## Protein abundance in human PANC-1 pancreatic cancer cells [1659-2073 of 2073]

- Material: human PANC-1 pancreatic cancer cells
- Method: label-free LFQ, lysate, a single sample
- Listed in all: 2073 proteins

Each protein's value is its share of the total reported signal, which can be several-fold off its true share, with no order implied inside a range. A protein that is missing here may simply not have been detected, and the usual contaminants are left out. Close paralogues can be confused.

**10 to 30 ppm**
- AAK1/BMP2K (AP2-associated protein kinase 1) [Q2M2I8]
- ABCF2 (ATP-binding cassette sub-family F member 2) [Q9UG63]
- ABCF3 (ATP-binding cassette sub-family F member 3) [Q9NUQ8]
- ABI1 (Abl interactor 1) [Q8IZP0]
- ABLIM1 (Actin-binding LIM protein 1) [O14639]
- ACACA/ACACB (Acetyl-CoA carboxylase 1) [Q13085]
- ACTR10 (Actin-related protein 10) [Q9NZ32]
- ADGRE5 (Adhesion G protein-coupled receptor E5) [P48960]
- AGK (Acylglycerol kinase, mitochondrial) [Q53H12]
- AK1/AK5 (Adenylate kinase isoenzyme 1) [P00568]
- ALDH1B1 (Aldehyde dehydrogenase X, mitochondrial) [P30837]
- ANKHD1 (Ankyrin repeat and KH domain-containing protein 1) [Q8IWZ3]
- AP3M1 (AP-3 complex subunit mu-1) [Q9Y2T2]
- AP3S1 (AP-3 complex subunit sigma-1) [Q92572]
- APLP2 (Amyloid beta precursor like protein 2) [Q06481]
- APOO (MICOS complex subunit MIC26) [Q9BUR5]
- APOOL (MICOS complex subunit MIC27) [Q6UXV4]
- ARFGAP2 (ADP-ribosylation factor GTPase-activating protein 2) [Q8N6H7]
- ARFIP1 (Arfaptin-1) [P53367]
- ARHGAP4 (Rho GTPase-activating protein 4) [P98171]
- ARL6IP1 (ADP-ribosylation factor-like protein 6-interacting protein 1) [Q15041]
- ARPC1A (Actin-related protein 2/3 complex subunit 1A) [Q92747]
- ATP1B3 (Sodium/potassium-transporting ATPase subunit beta-3) [P54709]
- ATP2B1 (Plasma membrane calcium-transporting ATPase 1) [P20020]
- ATP2B4 (Plasma membrane calcium-transporting ATPase 4) [P23634]
- ATP6V1E1/ATP6V1E2 (V-type proton ATPase subunit E 1) [P36543]
- BCL10 (B-cell lymphoma/leukemia 10) [O95999]
- BRK1 (Protein BRICK1) [Q8WUW1]
- C12orf57 (Protein C10) [Q99622]
- C4A/C4B (Complement C4-A) [P0C0L4]
- C6orf118 (Uncharacterized protein C6orf118) [Q5T5N4]
- CAMK2G (Calcium/calmodulin-dependent protein kinase type II subunit gamma) [Q13555]
- CAVIN3 (Caveolae-associated protein 3) [Q969G5]
- CCAR1 (Cell division cycle and apoptosis regulator protein 1) [Q8IX12]
- CCN2 (CCN family member 2) [P29279]
- CCS (Copper chaperone for superoxide dismutase) [O14618]
- CD2BP2 (CD2 antigen cytoplasmic tail-binding protein 2) [O95400]
- CDC40 (Pre-mRNA-processing factor 17) [O60508]
- CDC73 (Parafibromin) [Q6P1J9]
- CDCP1 (CUB domain-containing protein 1) [Q9H5V8]
- CDK11B/CDK11A (Cyclin-dependent kinase 11B) [P21127]
- CDK2 (Cyclin-dependent kinase 2) [P24941]
- CDK5RAP3 (CDK5 regulatory subunit-associated protein 3) [Q96JB5]
- CDKN2AIP (CDKN2A-interacting protein) [Q9NXV6]
- CDKN2AIPNL (CDKN2AIP N-terminal-like protein) [Q96HQ2]
- CEP43 (Centrosomal protein 43) [O95684]
- CHD4/CHD5/CHD3 (Chromodomain-helicase-DNA-binding protein 4) [Q14839]
- CHMP1A (Charged multivesicular body protein 1a) [Q9HD42]
- CHMP3 (Charged multivesicular body protein 3) [Q9Y3E7]
- CIAO2B (Cytosolic iron-sulfur assembly component 2B) [Q9Y3D0]
- CIRBP (Cold-inducible RNA-binding protein) [Q14011]
- CLNS1A (Methylosome subunit pICln) [P54105]
- CLPB (Mitochondrial disaggregase) [Q9H078]
- COA4 (Cytochrome c oxidase assembly factor 4 homolog, mitochondrial) [Q9NYJ1]
- COA6 (Cytochrome c oxidase assembly factor 6 homolog) [Q5JTJ3]
- COIL (Coilin) [P38432]
- COLGALT1 (Procollagen galactosyltransferase 1) [Q8NBJ5]
- COPS2 (COP9 signalosome complex subunit 2) [P61201]
- COPS6 (COP9 signalosome complex subunit 6) [Q7L5N1]
- CPSF3 (Cleavage and polyadenylation specificity factor subunit 3) [Q9UKF6]
- CSNK1A1/CSNK1A1L (Casein kinase I isoform alpha) [P48729]
- CSTF1 (Cleavage stimulation factor subunit 1) [Q05048]
- CSTF3 (Cleavage stimulation factor subunit 3) [Q12996]
- CUL2 (Cullin-2) [Q13617]
- CUL3 (Cullin-3) [Q13618]
- CUL5 (Cullin-5) [Q93034]
- CZIB (CXXC motif containing zinc binding protein) [Q9NWV4]
- DCTN4 (Dynactin subunit 4) [Q9UJW0]
- DCTN5 (Dynactin subunit 5) [Q9BTE1]
- DCUN1D5/DCUN1D4 (DCN1-like protein 5) [Q9BTE7]
- DDX10 (Probable ATP-dependent RNA helicase DDX10) [Q13206]
- DDX50 (ATP-dependent RNA helicase DDX50) [Q9BQ39]
- DDX56 (Probable ATP-dependent RNA helicase DDX56) [Q9NY93]
- DHX29 (ATP-dependent RNA helicase DHX29) [Q7Z478]
- DNAJC7 (DnaJ homolog subfamily C member 7) [Q99615]
- DPF2 (Zinc finger protein ubi-d4) [Q92785]
- DPP9 (Dipeptidyl peptidase 9) [Q86TI2]
- DRAP1 (Dr1-associated corepressor) [Q14919]
- EIF4A2 (Eukaryotic initiation factor 4A-II) [Q14240]
- ELAC2 (Zinc phosphodiesterase ELAC protein 2) [Q9BQ52]
- ELOVL5 (Very long chain fatty acid elongase 5) [Q9NYP7]
- ENO2 (Gamma-enolase) [P09104]
- EPDR1 (Mammalian ependymin-related protein 1) [Q9UM22]
- EPN1 (Epsin-1) [Q9Y6I3]
- EPS15 (Epidermal growth factor receptor substrate 15) [P42566]
- EPS15L1 (Epidermal growth factor receptor substrate 15-like 1) [Q9UBC2]
- ERAP1 (Endoplasmic reticulum aminopeptidase 1) [Q9NZ08]
- ERGIC3 (Endoplasmic reticulum-Golgi intermediate compartment protein 3) [Q9Y282]
- ERI3 (ERI1 exoribonuclease 3) [O43414]
- ERLIN1 (Erlin-1) [O75477]
- ESF1 (ESF1 homolog) [Q9H501]
- EVPL/EVPLL (Envoplakin) [Q92817]
- EXOC4 (Exocyst complex component 4) [Q96A65]
- EXOSC7 (Exosome complex component RRP42) [Q15024]
- EXOSC9 (Exosome complex component RRP45) [Q06265]
- F11R (Junctional adhesion molecule A) [Q9Y624]
- FKBP15 (FK506-binding protein 15) [Q5T1M5]
- FKBP8 (Peptidyl-prolyl cis-trans isomerase FKBP8) [Q14318]
- FMR1 (Fragile X messenger ribonucleoprotein 1) [Q06787]
- GAR1 (H/ACA ribonucleoprotein complex subunit 1) [Q9NY12]
- GBF1 (Golgi-specific brefeldin A-resistance guanine nucleotide exchange factor 1) [Q92538]
- GGH (Gamma-glutamyl hydrolase) [Q92820]
- GLA (Alpha-galactosidase A) [P06280]
- GLG1 (Golgi apparatus protein 1) [Q92896]
- GNL1 (Guanine nucleotide-binding protein-like 1) [P36915]
- GOLGA2 (Golgin subfamily A member 2) [Q08379]
- GPD2 (Glycerol-3-phosphate dehydrogenase, mitochondrial) [P43304]
- GRN (Progranulin) [P28799]
- GTF2F1 (General transcription factor IIF subunit 1) [P35269]
- H1-10 (Histone H1.10) [Q92522]
- HBS1L (HBS1-like protein) [Q9Y450]
- HDAC2 (Histone deacetylase 2) [Q92769]
- HINT2 (Adenosine 5'-monophosphoramidase HINT2) [Q9BX68]
- HSD17B12 (Very-long-chain 3-oxoacyl-CoA reductase) [Q53GQ0]
- HSPA14 (Heat shock 70 kDa protein 14) [Q0VDF9]
- HTATSF1 (17S U2 SnRNP complex component HTATSF1) [O43719]
- IAH1 (Isoamyl acetate-hydrolyzing esterase 1 homolog) [Q2TAA2]
- IK (Protein Red) [Q13123]
- ILKAP (Integrin-linked kinase-associated serine/threonine phosphatase 2C) [Q9H0C8]
- ITGA6 (Integrin alpha-6) [P23229]
- ITGB5 (Integrin beta-5) [P18084]
- IWS1 (Protein IWS1 homolog) [Q96ST2]
- KCMF1 (E3 ubiquitin-protein ligase KCMF1) [Q9P0J7]
- KDM1A (Lysine-specific histone demethylase 1A) [O60341]
- KIF2A/KIF2B (Kinesin-like protein KIF2A) [O00139]
- KIF4A/KIF4B (Chromosome-associated kinesin KIF4A) [O95239]
- KRI1 (Protein KRI1 homolog) [Q8N9T8]
- L3HYPDH (Trans-3-hydroxy-L-proline dehydratase) [Q96EM0]
- LACTB (Serine beta-lactamase-like protein LACTB, mitochondrial) [P83111]
- LAMB1 (Laminin subunit beta-1) [P07942]
- LAMC1 (Laminin subunit gamma-1) [P11047]
- LANCL2 (LanC-like protein 2) [Q9NS86]
- LARP7 (La-related protein 7) [Q4G0J3]
- LRRC40 (Leucine-rich repeat-containing protein 40) [Q9H9A6]
- LRWD1 (Leucine-rich repeat and WD repeat-containing protein 1) [Q9UFC0]
- LSM14A (Protein LSM14 homolog A) [Q8ND56]
- MAP2K2 (Dual specificity mitogen-activated protein kinase kinase 2) [P36507]
- MBOAT7 (Membrane-bound acylglycerophosphatidylinositol O-acyltransferase MBOAT7) [Q96N66]
- METAP2 (Methionine aminopeptidase 2) [P50579]
- MFGE8 (Lactadherin) [Q08431]
- MICAL1 ([F-actin]-monooxygenase MICAL1) [Q8TDZ2]
- MIX23 (Protein MIX23) [Q4VC31]
- MMS19 (MMS19 nucleotide excision repair protein homolog) [Q96T76]
- MOB1A (MOB kinase activator 1A) [Q9H8S9]
- MRPL21 (Large ribosomal subunit protein bL21m) [Q7Z2W9]
- MRPL38 (Large ribosomal subunit protein mL38) [Q96DV4]
- MRPL44 (Large ribosomal subunit protein mL44) [Q9H9J2]
- MRPL49 (Large ribosomal subunit protein mL49) [Q13405]
- MRPL50 (Large ribosomal subunit protein mL50) [Q8N5N7]
- MRPS22 (Small ribosomal subunit protein mS22) [P82650]
- MRPS27 (Small ribosomal subunit protein mS27) [Q92552]
- MRPS34 (Small ribosomal subunit protein mS34) [P82930]
- MTA2 (Metastasis-associated protein MTA2) [O94776]
- MTDH (Protein LYRIC) [Q86UE4]
- MYEF2 (Myelin expression factor 2) [Q9P2K5]
- MYPN (Myopalladin) [Q86TC9]
- NAGK (N-acetyl-D-glucosamine kinase) [Q9UJ70]
- NBN (Nibrin) [O60934]
- NCKAP1 (Nck-associated protein 1) [Q9Y2A7]
- NDUFA13 (NADH dehydrogenase [ubiquinone] 1 alpha subcomplex subunit 13) [Q9P0J0]
- NDUFB4 (NADH dehydrogenase [ubiquinone] 1 beta subcomplex subunit 4) [O95168]
- NDUFS8 (NADH dehydrogenase [ubiquinone] iron-sulfur protein 8, mitochondrial) [O00217]
- NDUFV2 (NADH dehydrogenase [ubiquinone] flavoprotein 2, mitochondrial) [P19404]
- NELFB (Negative elongation factor B) [Q8WX92]
- NFKBIB (NF-kappa-B inhibitor beta) [Q15653]
- NHLRC2 (NHL repeat-containing protein 2) [Q8NBF2]
- NIF3L1 (NIF3-like protein 1) [Q9GZT8]
- NIFK (MKI67 FHA domain-interacting nucleolar phosphoprotein) [Q9BYG3]
- NME3 (Nucleoside diphosphate kinase 3) [Q13232]
- NOL6 (Nucleolar protein 6) [Q9H6R4]
- NRBP1 (Nuclear receptor-binding protein) [Q9UHY1]
- NRDC (Nardilysin) [O43847]
- NTMT1 (N-terminal Xaa-Pro-Lys N-methyltransferase 1) [Q9BV86]
- NTPCR (Cancer-related nucleoside-triphosphatase) [Q9BSD7]
- NUBP1/ADGB (Cytosolic Fe-S cluster assembly factor NUBP1) [P53384]
- NUCB2 (Nucleobindin-2) [P80303]
- NUDT2 (Bis(5'-nucleosyl)-tetraphosphatase [asymmetrical]) [P50583]
- NUP107 (Nuclear pore complex protein Nup107) [P57740]
- NUP35 (Nucleoporin NUP35) [Q8NFH5]
- NUP62 (Nuclear pore glycoprotein p62) [P37198]
- NUP88 (Nuclear pore complex protein Nup88) [Q99567]
- OCIAD1 (OCIA domain-containing protein 1) [Q9NX40]
- OCIAD2 (OCIA domain-containing protein 2) [Q56VL3]
- OGFR (Opioid growth factor receptor) [Q9NZT2]
- OPTN (Optineurin) [Q96CV9]
- OSBP/OSBP2 (Oxysterol-binding protein 1) [P22059]
- OSTF1 (Osteoclast-stimulating factor 1) [Q92882]
- OTUD6B (Deubiquitinase OTUD6B) [Q8N6M0]
- OXCT1/OXCT2 (Succinyl-CoA:3-ketoacid coenzyme A transferase 1, mitochondrial) [P55809]
- P3H2 (Prolyl 3-hydroxylase 2) [Q8IVL5]
- PAF1 (RNA polymerase II-associated factor 1 homolog) [Q8N7H5]
- PANX1 (Pannexin-1) [Q96RD7]
- PAWR (PRKC apoptosis WT1 regulator protein) [Q96IZ0]
- PBDC1 (Protein PBDC1) [Q9BVG4]
- PDCD11 (Protein RRP5 homolog) [Q14690]
- PDCD4 (Programmed cell death protein 4) [Q53EL6]
- PDE12 (2',5'-phosphodiesterase 12) [Q6L8Q7]
- PDHX (Pyruvate dehydrogenase protein X component, mitochondrial) [O00330]
- PDS5A/PDS5B (Sister chromatid cohesion protein PDS5 homolog A) [Q29RF7]
- PEF1 (Peflin) [Q9UBV8]
- PES1 (Pescadillo homolog) [O00541]
- PFKM (ATP-dependent 6-phosphofructokinase, muscle type) [P08237]
- PGM2L1 (Glucose 1,6-bisphosphate synthase) [Q6PCE3]
- PIN1/PIN1P1 (Peptidyl-prolyl cis-trans isomerase NIMA-interacting 1) [Q13526]
- PLBD2 (Putative phospholipase B-like 2) [Q8NHP8]
- PLOD1 (Procollagen-lysine,2-oxoglutarate 5-dioxygenase 1) [Q02809]
- PMVK (Phosphomevalonate kinase) [Q15126]
- POLDIP3 (Polymerase delta-interacting protein 3) [Q9BY77]
- POLE3 (DNA polymerase epsilon subunit 3) [Q9NRF9]
- POLR1C (DNA-directed RNA polymerases I and III subunit RPAC1) [O15160]
- POLR2C (DNA-directed RNA polymerase II subunit RPB3) [P19387]
- PON2 (Serum paraoxonase/arylesterase 2) [Q15165]
- PPFIBP1/PPFIBP2 (Liprin-beta-1) [Q86W92]
- PPIC (Peptidyl-prolyl cis-trans isomerase C) [P45877]
- PPID (Peptidyl-prolyl cis-trans isomerase D) [Q08752]
- PPL/ABT1/CEP78 (Periplakin) [O60437]
- PPM1B (Protein phosphatase 1B) [O75688]
- PPP1R21 (Protein phosphatase 1 regulatory subunit 21) [Q6ZMI0]
- PPP2R2A/PPP2R2B/PPP2R2C (Serine/threonine-protein phosphatase 2A 55 kDa regulatory subunit B alpha isoform) [P63151]
- PPP2R5C/PPP2R5B (Serine/threonine-protein phosphatase 2A 56 kDa regulatory subunit gamma isoform) [Q13362]
- PPP6R3 (Serine/threonine-protein phosphatase 6 regulatory subunit 3) [Q5H9R7]
- PRKAA1/PRKAA2 (5'-AMP-activated protein kinase catalytic subunit alpha-1) [Q13131]
- PRKACG (cAMP-dependent protein kinase catalytic subunit gamma) [P22612]
- PRKRA (Interferon-inducible double-stranded RNA-dependent protein kinase activator A) [O75569]
- PRNP (Major prion protein) [P04156]
- PROCR (Endothelial protein C receptor) [Q9UNN8]
- PRP4K (Serine/threonine-protein kinase PRP4 homolog) [Q13523]
- PRPF31 (U4/U6 small nuclear ribonucleoprotein Prp31) [Q8WWY3]
- PRPSAP2 (Phosphoribosyl pyrophosphate synthase-associated protein 2) [O60256]
- PRRC2C (Protein PRRC2C) [Q9Y520]
- PSMG2 (Proteasome assembly chaperone 2) [Q969U7]
- PTTG1IP (Pituitary tumor-transforming gene 1 protein-interacting protein) [P53801]
- PUDP (Pseudouridine-5'-phosphatase) [Q08623]
- PUM3 (Pumilio homolog 3) [Q15397]
- PWP2 (Periodic tryptophan protein 2 homolog) [Q15269]
- PYGL (Glycogen phosphorylase, liver form) [P06737]
- RAB13 (Ras-related protein Rab-13) [P51153]
- RAB32 (Ras-related protein Rab-32) [Q13637]
- RAB34 (Ras-related protein Rab-34) [Q9BZG1]
- RAB35 (Ras-related protein Rab-35) [Q15286]
- RAB3GAP2 (Rab3 GTPase-activating protein non-catalytic subunit) [Q9H2M9]
- RAB5B (Ras-related protein Rab-5B) [P61020]
- RABEP2 (Rab GTPase-binding effector protein 2) [Q9H5N1]
- RABGAP1/RABGAP1L (Rab GTPase-activating protein 1) [Q9Y3P9]
- RAD23A (UV excision repair protein RAD23 homolog A) [P54725]
- RALA (Ras-related protein Ral-A) [P11233]
- RANBP3 (Ran-binding protein 3) [Q9H6Z4]
- RAP1GDS1 (Rap1 GTPase-GDP dissociation stimulator 1) [P52306]
- RBM10/RBM5 (RNA-binding protein 10) [P98175]
- RBM22 (Pre-mRNA-splicing factor RBM22) [Q9NW64]
- RBM25 (RNA-binding protein 25) [P49756]
- RBM28 (RNA-binding protein 28) [Q9NW13]
- RCL1 (RNA 3'-terminal phosphate cyclase-like protein) [Q9Y2P8]
- RNPS1 (RNA-binding protein with serine-rich domain 1) [Q15287]
- RRM2 (Ribonucleoside-diphosphate reductase subunit M2) [P31350]
- RRP15 (RRP15-like protein) [Q9Y3B9]
- RSF1 (Remodeling and spacing factor 1) [Q96T23]
- RTCA (RNA 3'-terminal phosphate cyclase) [O00442]
- RTN3 (Reticulon-3) [O95197]
- SAMM50 (Sorting and assembly machinery component 50 homolog) [Q9Y512]
- SCCPDH (Saccharopine dehydrogenase-like oxidoreductase) [Q8NBX0]
- SDF2L1 (Stromal cell-derived factor 2-like protein 1) [Q9HCN8]
- SEC11A/SEC11B (Signal peptidase complex catalytic subunit SEC11A) [P67812]
- SEC24A (Protein transport protein Sec24A) [O95486]
- SEH1L (Nucleoporin SEH1) [Q96EE3]
- SERPINB1 (Leukocyte elastase inhibitor) [P30740]
- SKIC3 (Superkiller complex protein 3) [Q6PGP7]
- SLC26A2 (Sulfate transporter) [P50443]
- SLC29A1 (Equilibrative nucleoside transporter 1) [Q99808]
- SLC35A4 (SLC35A4 upstream open reading frame protein) [L0R6Q1]
- SLC35F2 (Solute carrier family 35 member F2) [Q8IXU6]
- SLK (STE20-like serine/threonine-protein kinase) [Q9H2G2]
- SMARCA1 (SWI/SNF-related matrix-associated actin-dependent regulator of chromatin subfamily A member 1) [P28370]
- SMARCC2 (SWI/SNF complex subunit SMARCC2) [Q8TAQ2]
- SNX5 (Sorting nexin-5) [Q9Y5X3]
- SNX8 (Sorting nexin-8) [Q9Y5X2]
- SP100/SP140L (Nuclear autoantigen Sp-100) [P23497]
- SPAG7 (Sperm-associated antigen 7) [O75391]
- SPC24 (Kinetochore protein Spc24) [Q8NBT2]
- SPTLC2 (Serine palmitoyltransferase 2) [O15270]
- SRA1 (Steroid receptor RNA activator 1) [Q9HD15]
- SRC (Proto-oncogene tyrosine-protein kinase Src) [P12931]
- SSR3 (Translocon-associated protein subunit gamma) [Q9UNL2]
- SSU72 (RNA polymerase II subunit A C-terminal domain phosphatase SSU72) [Q9NP77]
- STK26 (Serine/threonine-protein kinase 26) [Q9P289]
- STRN (Striatin) [O43815]
- STX12 (Syntaxin-12) [Q86Y82]
- STXBP3 (Syntaxin-binding protein 3) [O00186]
- SYNM (Synemin) [O15061]
- TACC2 (Transforming acidic coiled-coil-containing protein 2) [O95359]
- TCEAL4 (Transcription elongation factor A protein-like 4) [Q96EI5]
- TIA1 (Cytotoxic granule associated RNA binding protein TIA1) [P31483]
- TIGAR (Fructose-2,6-bisphosphatase TIGAR) [Q9NQ88]
- TIMM23/TIMM23B (Mitochondrial import inner membrane translocase subunit Tim23) [O14925]
- TIMM8B (Mitochondrial import inner membrane translocase subunit Tim8 B) [Q9Y5J9]
- TIMMDC1 (Complex I assembly factor TIMMDC1, mitochondrial) [Q9NPL8]
- TJP2 (Tight junction protein 2) [Q9UDY2]
- TK1 (Thymidine kinase, cytosolic) [P04183]
- TM9SF4 (Transmembrane 9 superfamily member 4) [Q92544]
- TMA7 (Translation machinery-associated protein 7) [Q9Y2S6]
- TRAPPC3 (Trafficking protein particle complex subunit 3) [O43617]
- TRIP10 (Cdc42-interacting protein 4) [Q15642]
- TRIP11 (Thyroid receptor-interacting protein 11) [Q15643]
- TRIR (Telomerase RNA component interacting RNase) [Q9BQ61]
- TRUB1 (Pseudouridylate synthase TRUB1) [Q8WWH5]
- TUBG1/TUBG2 (Tubulin gamma-1 chain) [P23258]
- TXNDC9 (Thioredoxin domain-containing protein 9) [O14530]
- UBAP2 (Ubiquitin-associated protein 2) [Q5T6F2]
- UBASH3B (Ubiquitin-associated and SH3 domain-containing protein B) [Q8TF42]
- UBE2O ((E3-independent) E2 ubiquitin-conjugating enzyme) [Q9C0C9]
- UBLCP1 (Ubiquitin-like domain-containing CTD phosphatase 1) [Q8WVY7]
- UBQLN2 (Ubiquilin-2) [Q9UHD9]
- UBQLN4 (Ubiquilin-4) [Q9NRR5]
- UBXN7 (UBX domain-containing protein 7) [O94888]
- UQCRQ (Cytochrome b-c1 complex subunit 8) [O14949]
- USP15 (Ubiquitin carboxyl-terminal hydrolase 15) [Q9Y4E8]
- UTP14A/UTP14C (U3 small nucleolar RNA-associated protein 14 homolog A) [Q9BVJ6]
- UTRN (Utrophin) [P46939]
- VKORC1 (Vitamin K epoxide reductase complex subunit 1) [Q9BQB6]
- VMP1 (Vacuole membrane protein 1) [Q96GC9]
- VPS26B (Vacuolar protein sorting-associated protein 26B) [Q4G0F5]
- VPS28 (Vacuolar protein sorting-associated protein 28 homolog) [Q9UK41]
- VPS4B/FIGNL1 (Vacuolar protein sorting-associated protein 4B) [O75351]
- VRK1 (Serine/threonine-protein kinase VRK1) [Q99986]
- WASF2/WASF3 (Actin-binding protein WASF2) [Q9Y6W5]
- WASH3P/WASH2P/WASHC1/… (Putative WAS protein family homolog 3) [C4AMC7]
- WASL (Actin nucleation-promoting factor WASL) [O00401]
- WDFY1 (WD repeat and FYVE domain-containing protein 1) [Q8IWB7]
- WDR4 (tRNA (guanine-N(7)-)-methyltransferase non-catalytic subunit WDR4) [P57081]
- WDR43 (WD repeat-containing protein 43) [Q15061]
- WDR5 (WD repeat-containing protein 5) [P61964]
- WNK1/WNK4/WNK2 (Serine/threonine-protein kinase WNK1) [Q9H4A3]
- YARS2 (Tyrosine--tRNA ligase, mitochondrial) [Q9Y2Z4]
- YBX2 (Y-box-binding protein 2) [Q9Y2T7]
- YKT6 (Synaptobrevin homolog YKT6) [O15498]
- ZC3H14 (Zinc finger CCCH domain-containing protein 14) [Q6PJT7]
- ZC3H15 (Zinc finger CCCH domain-containing protein 15) [Q8WU90]
- ZFR (Zinc finger RNA-binding protein) [Q96KR1]
- ZNF622 (Cytoplasmic 60S subunit biogenesis factor ZNF622) [Q969S3]
- ZW10 (Centromere/kinetochore protein zw10 homolog) [O43264]

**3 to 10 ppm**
- ADNP (Activity-dependent neuroprotector homeobox protein) [Q9H2P0]
- AFAP1 (Actin filament-associated protein 1) [Q8N556]
- CCDC137 (Coiled-coil domain-containing protein 137) [Q6PK04]
- CCDC88A (Girdin) [Q3V6T2]
- CCDC93 (Coiled-coil domain-containing protein 93) [Q567U6]
- CENPV (Centromere protein V) [Q7Z7K6]
- CHTOP (Chromatin target of PRMT1 protein) [Q9Y3Y2]
- CNOT2 (CCR4-NOT transcription complex subunit 2) [Q9NZN8]
- COMMD8 (COMM domain-containing protein 8) [Q9NX08]
- CTDP1 (RNA polymerase II subunit A C-terminal domain phosphatase) [Q9Y5B0]
- DHX32 (Putative pre-mRNA-splicing factor ATP-dependent RNA helicase DHX32) [Q7L7V1]
- DICER1 (Endoribonuclease Dicer) [Q9UPY3]
- DNAJB12 (DnaJ homolog subfamily B member 12) [Q9NXW2]
- DNAJC17 (DnaJ homolog subfamily C member 17) [Q9NVM6]
- DNAJC2 (DnaJ homolog subfamily C member 2) [Q99543]
- DVL3/DVL2/DVL1P1/… (Segment polarity protein dishevelled homolog DVL-3) [Q92997]
- EARS2 (Nondiscriminating glutamyl-tRNA synthetase EARS2, mitochondrial) [Q5JPH6]
- EHBP1 (EH domain-binding protein 1) [Q8NDI1]
- EIF2D (Eukaryotic translation initiation factor 2D) [P41214]
- EIPR1 (EARP and GARP complex-interacting protein 1) [Q53HC9]
- ELMO2 (Engulfment and cell motility protein 2) [Q96JJ3]
- EPHB2 (Ephrin type-B receptor 2) [P29323]
- EXOC8 (Exocyst complex component 8) [Q8IYI6]
- GALNS (N-acetylgalactosamine-6-sulfatase) [P34059]
- GCA (Grancalcin) [P28676]
- GET4 (Golgi to ER traffic protein 4 homolog) [Q7L5D6]
- GGA2 (ADP-ribosylation factor-binding protein GGA2) [Q9UJY4]
- HIBCH (3-hydroxyisobutyryl-CoA hydrolase, mitochondrial) [Q6NVY1]
- HIF1AN (Hypoxia-inducible factor 1-alpha inhibitor) [Q9NWT6]
- HMCES (Abasic site processing protein HMCES) [Q96FZ2]
- ISOC2 (Isochorismatase domain-containing protein 2) [Q96AB3]
- JMJD6 (Bifunctional arginine demethylase and lysyl-hydroxylase JMJD6) [Q6NYC1]
- KANK2 (KN motif and ankyrin repeat domain-containing protein 2) [Q63ZY3]
- LAMTOR2 (Ragulator complex protein LAMTOR2) [Q9Y2Q5]
- LGALS8 (Galectin-8) [O00214]
- MAD1L1 (Mitotic spindle assembly checkpoint protein MAD1) [Q9Y6D9]
- MDC1 (Mediator of DNA damage checkpoint protein 1) [Q14676]
- MDN1 (Midasin) [Q9NU22]
- MRPL23 (Large ribosomal subunit protein uL23m) [Q16540]
- MYH10/CCDC170 (Myosin-10) [P35580]
- NACC1/NACC2 (Nucleus accumbens-associated protein 1) [Q96RE7]
- NDUFA12 (NADH dehydrogenase [ubiquinone] 1 alpha subcomplex subunit 12) [Q9UI09]
- NFU1 (NFU1 iron-sulfur cluster scaffold homolog, mitochondrial) [Q9UMS0]
- NOTCH2/NOTCH2NLC/NOTCH2NLB/… (Neurogenic locus notch homolog protein 2) [Q04721]
- PCYOX1 (Prenylcysteine oxidase 1) [Q9UHG3]
- PDE6D (Retinal rod rhodopsin-sensitive cGMP 3',5'-cyclic phosphodiesterase subunit delta) [O43924]
- PHC2/PHC3 (Polyhomeotic-like protein 2) [Q8IXK0]
- PPP1R12C (Protein phosphatase 1 regulatory subunit 12C) [Q9BZL4]
- PPP2R5D (Serine/threonine-protein phosphatase 2A 56 kDa regulatory subunit delta isoform) [Q14738]
- QSOX2 (Sulfhydryl oxidase 2) [Q6ZRP7]
- REPIN1 (DNA-binding protein REPIN1) [Q9BWE0]
- RNF214 (RING finger protein 214) [Q8ND24]
- RPTOR (Regulatory-associated protein of mTOR) [Q8N122]
- RRM2B (Ribonucleoside-diphosphate reductase subunit M2 B) [Q7LG56]
- RTKN (Rhotekin) [Q9BST9]
- SCARB1 (Scavenger receptor class B member 1) [Q8WTV0]
- SIRT1 (NAD-dependent protein deacetylase sirtuin-1) [Q96EB6]
- SNTB2 (Beta-2-syntrophin) [Q13425]
- SNX27 (Sorting nexin-27) [Q96L92]
- SRPK2/SRPK3 (SRSF protein kinase 2) [P78362]
- STK3 (Serine/threonine-protein kinase 3) [Q13188]
- TMLHE (Trimethyllysine dioxygenase, mitochondrial) [Q9NVH6]
- TPMT (Thiopurine S-methyltransferase) [P51580]
- TRAFD1 (TRAF-type zinc finger domain-containing protein 1) [O14545]
- UBE2L6 (Ubiquitin/ISG15-conjugating enzyme E2 L6) [O14933]
- UBE3C (Ubiquitin-protein ligase E3C) [Q15386]
- UBE4B (Ubiquitin conjugation factor E4 B) [O95155]
- YLPM1 (YLP motif-containing protein 1) [P49750]
- ZC3H11A (Zinc finger CCCH domain-containing protein 11A) [O75152]

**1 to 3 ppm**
- CENPH (Centromere protein H) [Q9H3R5]
- CFAP36 (Cilia- and flagella-associated protein 36) [Q96G28]
- COL11A1 (Collagen alpha-1(XI) chain) [P12107]
- KIFC1 (Kinesin-like protein KIFC1) [Q9BW19]
- MAP7D1 (MAP7 domain-containing protein 1) [Q3KQU3]
- ZBTB7A (Zinc finger and BTB domain-containing protein 7A) [O95365]